**Phosphatidylinositol, phosphatidylethanolamine and phosphatidylglycerol species in serum of chow-fed C57BL/6 mice**

Serum was taken from male C57BL/6 mice kept on standard chow with plain drinking water for nine months, as the control group of a diet and bile acid study. The species listed here include phosphatidylinositols, phosphatidylethanolamines (diacyl and ether-linked), phosphatidylglycerols and sphingoid-base phosphates.

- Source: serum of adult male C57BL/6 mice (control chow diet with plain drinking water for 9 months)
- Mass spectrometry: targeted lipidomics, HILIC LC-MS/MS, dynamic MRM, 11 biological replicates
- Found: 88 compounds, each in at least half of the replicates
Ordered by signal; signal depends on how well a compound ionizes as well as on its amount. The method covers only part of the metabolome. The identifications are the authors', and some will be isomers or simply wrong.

- PI 38:4
- PI 38:3
- PI 36:4
- PI 36:2
- PI 38:5
- PI 36:3
- PI 34:2
- PE 36:2
- PE 38:6
- PE 34:2
- PI 36:1
- PI 34:1
- PE 38:4
- PE 36:4
- PE 36:3
- PI 40:6
- PE 38:5
- PE 36:1
- PE 34:1
- PI 38:2
- PI 38:6
- PE P-38:5
- PE O-38:4
- PE 40:6
- PE P-40:5 or PE O-40:6
- PE P-36:1 or PE O-36:2
- PE P-38:3
- PI 40:5
- PE O-40:5
- PE O-38:2
- PE 40:7
- PE 38:3
- PI 40:4
- PE P-38:4 or PE O-38:5
- PE P-36:0 or PE O-36:1
- PE P-38:1
- PE O-34:1
- PE O-38:1
- PE 40:5
- PE 36:0
- PE 36:5
- PE P-36:2 or PE O-36:3
- PE P-34:1 or PE O-34:2
- PE 38:0
- PE P-34:0
- PG 16:0/18:1
- PE O-40:7 or PE P-40:6
- PE O-38:3
- PE P-38:0
- PE P-38:6
- PI 34:0
- PI 32:2
- PE P-38:2
- PE O-36:4
- PE P-36:3
- PI 34:3
- PE O-38:0
- PE 34:3
- PI 36:0
- PG 18:2_16:0
- PG 18:2_18:0
- PE 38:2
- PE O-34:0
- PE O-36:5
- PE P-36:4
- PE 32:0
- PI 40:3
- PE 38:1
- PE 32:1
- PE P-34:2
- PI 32:1
- S1P
- PI 38:1
- PG 18:1_18:0
- PI P-34:1
- PE 40:0
- PE O-36:0
- PG 18:2_18:1
- PI 32:3
- PG 18:1/18:1
- PE P-32:0
- PG 20:4_16:0
- PE 32:2
- PG 16:1_16:0
- PG 18:0_16:0
- PG 18:1_16:1
- PG 20:4_16:1
- SPBP 18:0;O2

Arachidonate-containing PI 38:4 has by far the largest share, followed by other PI species and diacyl PE 36:2, 38:6 and 34:2. Signal intensity depends on how well each class ionizes, so ranks are only loosely comparable between classes.